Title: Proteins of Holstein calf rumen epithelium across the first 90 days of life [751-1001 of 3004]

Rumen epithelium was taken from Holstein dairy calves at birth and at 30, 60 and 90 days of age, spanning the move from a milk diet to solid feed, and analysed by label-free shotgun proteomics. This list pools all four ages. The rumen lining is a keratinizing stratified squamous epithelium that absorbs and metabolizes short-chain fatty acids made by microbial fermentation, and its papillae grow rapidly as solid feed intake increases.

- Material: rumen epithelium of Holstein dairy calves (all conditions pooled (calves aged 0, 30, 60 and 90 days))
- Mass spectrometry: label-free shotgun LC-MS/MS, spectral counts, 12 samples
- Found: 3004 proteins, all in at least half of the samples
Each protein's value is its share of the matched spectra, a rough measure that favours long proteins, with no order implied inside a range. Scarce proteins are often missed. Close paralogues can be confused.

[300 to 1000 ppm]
ATP-binding cassette sub-family E member 1 (ABCE1); Putative protein-lysine deacylase ABHD14B (ABHD14B); Medium-chain specific acyl-CoA dehydrogenase, mitochondrial (ACADM); long-chain-fatty-acid--CoA ligase (ACSL3); Adenylosuccinate lyase (ADSL); Activator of 90 kDa heat shock protein ATPase homolog 1 (AHSA1); Aminoacyl tRNA synthase complex-interacting multifunctional protein 2 (AIMP2); A-kinase anchoring protein 1 (AKAP1); Delta-1-pyrroline-5-carboxylate synthase (ALDH18A1); 4-trimethylaminobutyraldehyde dehydrogenase (ALDH9A1); Polyunsaturated fatty acid lipoxygenase ALOX15 (ALOX15B); Alkaline phosphatase, tissue-nonspecific isozyme (ALPL); AP-1 complex subunit gamma (AP1G1); AP-2 complex subunit alpha (AP2A1); AP-2 complex subunit mu (AP2M1); Apolipoprotein A-IV (APOA4); ADP-ribosylation factor 1 (ARF1); Actin-related protein 2/3 complex subunit 1B (ARPC1B); Actin-related protein 2/3 complex subunit 4 (ARPC4); Sodium/potassium-transporting ATPase subunit beta-3 (ATP1B3); V-type proton ATPase subunit B, brain isoform (ATP6V1B2); BAG family molecular chaperone regulator 3 (BAG3); BAR/IMD domain-containing adapter protein 2 (BAIAP2); B-cell receptor-associated protein (BCAP31); Biglycan (BGN); BPI fold containing family A, member 2C (BSP30C); Transcription factor BTF3 (BTF3); Basic leucine zipper and W2 domains 1 (BZW1); eIF5-mimic protein 1 (BZW2).
Complement C4 (C4); Carbonic anhydrase (CA12); Calcium-binding protein 39 (CAB39); Calcyclin-binding protein (CACYBP); Multifunctional protein CAD (CAD); F-actin-capping protein subunit alpha-2 (CAPZA2); Cell division control protein 42 homolog (CDC42); Cingulin (CGN); Chromodomain-helicase-DNA-binding protein 4 (CHD4); Calcineurin B homologous protein 1 (CHP1); Calcium-activated chloride channel regulator 2 (CLCA2); Chloride intracellular channel protein 4 (CLIC4); Clathrin interactor 1 (CLINT1); Carboxymethylenebutenolidase homolog (CMBL); COP9 signalosome complex subunit 2 (COPS2); COP9 signalosome complex subunit 3 (COPS3); COP9 signalosome complex subunit 4 (COPS4); Coronin (CORO1B); Cytochrome c oxidase subunit 5B, mitochondrial (COX5B); Cytochrome c oxidase subunit 6B1 (COX6B1); Copine-3 (CPNE3); Oxygen-dependent coproporphyrinogen-III oxidase, mitochondrial (CPOX); Crk-like protein (CRKL); Alpha-crystallin B chain (CRYAB); Zeta-crystallin (CRYZ); Casein kinase I isoform alpha (CSNK1A1); Cysteine and glycine-rich protein 1 (CSRP1); Cytochrome c1, heme protein, mitochondrial (CYC1); Cytoplasmic FMR1-interacting protein (CYFIP2).
Lanosterol 14-alpha demethylase (CYP51A1); Nucleolar RNA helicase 2 (DDX21); Probable ATP-dependent RNA helicase DDX6 (DDX6); Dehydrogenase/reductase (SDR family) member 1 (DHRS1); Dehydrogenase/reductase 7 (DHRS7); Dihydrolipoyllysine-residue acetyltransferase component of pyruvate dehydrogenase complex (DLAT); DnaJ homolog subfamily A member 2 (DNAJA2); Aspartyl aminopeptidase (DNPEP); Dermatopontin (DPT); Cytoplasmic dynein 1 intermediate chain 2 (DYNC1I2); Delta(3,5)-Delta(2,4)-dienoyl-CoA isomerase, mitochondrial (ECH1); EF-hand domain-containing protein D2 (EFHD2); Eukaryotic translation initiation factor 3 subunit H (EIF3H); Eukaryotic translation initiation factor 3 subunit J (EIF3J); Eukaryotic translation initiation factor 4H (EIF4H); ELAV-like protein (ELAVL1); EMAP like 2 (EML2); ENDOD1 protein (ENDOD1); Protein 4.1 (EPB41L2); Erlin-2 (ERLIN2); Es1 protein (ES1); Prothrombin (F2); Fatty acid-binding protein, adipocyte (FABP4); Fibulin-1 (FBLN1); Fibulin-5 (FBLN5); Four and a half LIM domains 1 (FHL1); Glyoxalase domain-containing protein 4 (GLOD4); Glutaredoxin-1 (GLRX); GMP reductase 2 (GMPR2).
Glutathione synthetase (GSS); Histone H1.1 (H1-1); H1.5 linker histone, cluster member (H1-5); Histone deacetylase 1 (HDAC1); 3-hydroxyisobutyryl-CoA hydrolase, mitochondrial (HIBCH); High mobility group protein B2 (HMGB2); Hydroxymethylglutaryl-CoA synthase (HMGCS1); Heterogeneous nuclear ribonucleoprotein A/B (HNRNPAB); Heterogeneous nuclear ribonucleoprotein F (HNRNPF); Heterochromatin protein 1-binding protein 3 (HP1BP3); 17-beta hydroxysteroid dehydrogenase 2 (HSD17B2); Heat shock-related 70 kDa protein 2 (HSPA2); Isopentenyl-diphosphate Delta-isomerase 1 (IDI1); Interleukin enhancer-binding factor 2 (ILF2); Inosine-5'-monophosphate dehydrogenase 2 (IMPDH2); Inositol-3-phosphate synthase 1 (ISYNA1); Isovaleryl-CoA dehydrogenase, mitochondrial (IVD); KIAA1217 (KIAA1217); Keratin, type II cytoskeletal 7 (KRT7); Laminin subunit beta-1 (LAMB1); Glutathione S-transferase LANCL1 (LANCL1); Galectin (LGALS3); LIM domain and actin binding 1 (LIMA1); LIM domain 7 (LMO7); NADP-dependent oxidoreductase domain-containing protein (LOC132342088); LIM domain containing preferred translocation partner in lipoma (LPP); Methylcrotonoyl-CoA carboxylase beta chain, mitochondrial (MCCC2); DNA replication licensing factor MCM3 (MCM3); DNA replication licensing factor MCM4 (MCM4).
Malectin (MLEC); Methylmalonyl-CoA mutase, mitochondrial (MMUT); N-acetylneuraminate-9-phosphate synthase (NANS); Nuclear autoantigenic sperm protein (NASP); ATP-dependent (S)-NAD(P)H-hydrate dehydratase (NAXD); NAD(P)H-hydrate epimerase (NAXE); NADH dehydrogenase [ubiquinone] 1 alpha subcomplex subunit 9, mitochondrial (NDUFA9); NADH dehydrogenase [ubiquinone] iron-sulfur protein 2, mitochondrial (NDUFS2); NADH dehydrogenase [ubiquinone] flavoprotein 2, mitochondrial (NDUFV2); Nucleoside diphosphate kinase A 2 (NME1-2); Nucleoside diphosphate kinase B (NME2); Glycylpeptide N-tetradecanoyltransferase 1 (NMT1); Nucleophosmin (NPM1); Sterol-4-alpha-carboxylate 3-dehydrogenase, decarboxylating (NSDHL); NSFL1 cofactor p47 (NSFL1C); Nucleobindin-1 (NUCB1); Alpha-1-acid glycoprotein (ORM1); Osteoclast-stimulating factor 1 (OSTF1); Ubiquitin thioesterase (OTUB1); Platelet-activating factor acetylhydrolase IB subunit alpha1 (PAFAH1B3); Poly(rC) binding protein 2 (PCBP2); PDZ and LIM domain protein 2 (PDLIM2); Pyridoxal kinase (PDXK); 6-phosphogluconolactonase (PGLS); NADPH--cytochrome P450 reductase (POR); inorganic diphosphatase (PPA2); Thioredoxin-dependent peroxide reductase, mitochondrial (PRDX3); cAMP-dependent protein kinase catalytic subunit alpha (PRKACA); type I protein arginine methyltransferase (PRMT1).
Proteasome subunit alpha type-2 (PSMA2); Proteasome subunit alpha type-3 (PSMA3); Proteasome subunit alpha type-4 (PSMA4); Proteasome subunit beta type-4 (PSMB4); 26S proteasome non-ATPase regulatory subunit 14 (PSMD14); 26S proteasome non-ATPase regulatory subunit 4 (PSMD4); Proteasome activator complex subunit 2 (PSME2); Prostaglandin reductase 1 (PTGR1); Prostaglandin reductase 2 (PTGR2); Prothymosin alpha (PTMA); Serine/threonine-protein phosphatase 2A activator (PTPA); RAB2A, member RAS onco family (RAB2A); Ran-specific GTPase-activating protein (RANBP1); RNA-binding protein 14 (RBM14); Retinol-binding protein 1 (RBP1); Regulator of chromosome condensation (RCC1); Large ribosomal subunit protein uL5 (RPL11); Large ribosomal subunit protein uL11 (RPL12); Large ribosomal subunit protein uL13 (RPL13A); Large ribosomal subunit protein eL20 (RPL18A); Large ribosomal subunit protein uL14 (RPL23); Large ribosomal subunit protein uL24 (RPL26); Large ribosomal subunit protein eL28 (RPL28); Large ribosomal subunit protein eL30 (RPL30); Large ribosomal subunit protein eL38 (RPL38); Small ribosomal subunit protein eS10 (RPS10); Small ribosomal subunit protein uS15 (RPS13); Small ribosomal subunit protein uS9 (RPS16); Small ribosomal subunit protein eS19 (RPS19).
Small ribosomal subunit protein eS6 (RPS6); Small ribosomal subunit protein eS7 (RPS7); Ribonucleoside-diphosphate reductase (RRM1); RNA transcription, translation and transport factor protein (RTRAF); RuvB-like helicase (RUVBL1); Protein S100-A10 (S100A10); Sorting and assembly machinery component 50 homolog (SAMM50); Ribosome maturation protein SBDS (SBDS); Protein transport protein Sec23B (SEC23B); Pigment epithelium-derived factor (SERPINF1); Splicing factor 3A subunit 1 (SF3A1); Splicing factor 3a subunit 3 (SF3A3); SF3B2 protein (SF3B2); Monocarboxylate transporter 1 (SLC16A1); Mitochondrial dicarboxylate carrier (SLC25A10); Structural maintenance of chromosomes protein 3 (SMC3); Dolichyl-diphosphooligosaccharide--protein glycosyltransferase subunit STT3A (STT3A); Succinate--CoA ligase [ADP-forming] subunit beta, mitochondrial (SUCLA2); Sad1 and UNC84 domain containing 2 (SUN2); Tumor-associated calcium signal transducer 2 (TACSTD2); Very-long-chain enoyl-CoA reductase (TECR); Testin (TES); Transferrin receptor protein 1 (TFRC); Thimet oligopeptidase (THOP1); Tight junction protein 2 (TJP2); Transmembrane 9 superfamily member (TM9SF2); TMED4 protein (TMED4); Transmembrane serine protease 11D (TMPRSS11D); Thymosin beta-4 (TMSB4).
Tubulin beta chain (TUBB2A); Tubulin beta-6 chain (TUBB6); Thioredoxin (TXN); Thioredoxin-like protein 1 (TXNL1); SUMO-activating enzyme subunit 2 (UBA2); Ubiquitin-like modifier-activating enzyme 6 (UBA6); Cytochrome b-c1 complex subunit 7 (UQCRB); Ubiquitin carboxyl-terminal hydrolase 14 (USP14); Vasodilator-stimulated phosphoprotein (VASP); Vacuolar protein sorting-associated protein 26A (VPS26A); Vacuolar protein sorting-associated protein 29 (VPS29); 14-3-3 protein beta/alpha (YWHAB); Zyxin (ZYX).

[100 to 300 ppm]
sn-1-specific diacylglycerol lipase ABHD11 (ABHD11); Lysophosphatidylserine lipase ABHD12 (ABHD12); Acetyl-CoA acyltransferase 1 (ACAA1); Adipocyte enhancer-binding protein 1 (AEBP1); Amine oxidase [copper-containing] 3 (AOC3); Isoaspartyl peptidase/L-asparaginase (ASRGL1); Chromosome 10 C15orf48 homolog (C10H15orf48); CHMP4B protein (CHMP4B); Collagen type XV alpha 1 chain (COL15A1); Adapter molecule crk (CRK); Ectonucleotide pyrophosphatase/phosphodiesterase family member 3 (ENPP3); Mannose-1-phosphate guanylyltransferase catalytic subunit beta (GMPPB); Glycerol-3-phosphate dehydrogenase, mitochondrial (GPD2); Heteroous nuclear ribonucleoprotein H3 (HNRNPH3); Histone H3 (LOC100297725).
S-adenosylmethionine synthase (MAT2A); Mitochondrial carrier homolog 2 (MTCH2); Unconventional myosin-Id (MYO1D); NADH dehydrogenase [ubiquinone] 1 beta subcomplex subunit 10 (NDUFB10); Protein-L-isoaspartate(D-aspartate) O-methyltransferase (PCMT1); Phosphomevalonate kinase (PMVK); Prostaglandin F2 receptor negative regulator (PTGFRN); Large ribosomal subunit protein eL27 (RPL27); Small ribosomal subunit protein eS21 (RPS21); Ribosomal L1 domain-containing protein 1 (RSL1D1); Sterol carrier protein 2 (SCP2); Protein SEC13 homolog (SEC13); Endophilin-A2 (SH3GL1); non-specific serine/threonine protein kinase (SLK); Small nuclear ribonucleoprotein Sm D2 (SNRPD2).
Serine/arginine-rich splicing factor 1 (SRSF1); E3 ubiquitin-protein ligase CHIP (STUB1); Transmembrane emp24 domain-containing protein 10 (TMED10); Ubiquitin-conjugating enzyme E2 L3 (UBE2L3); Retina ubiquilin (UBQLN1).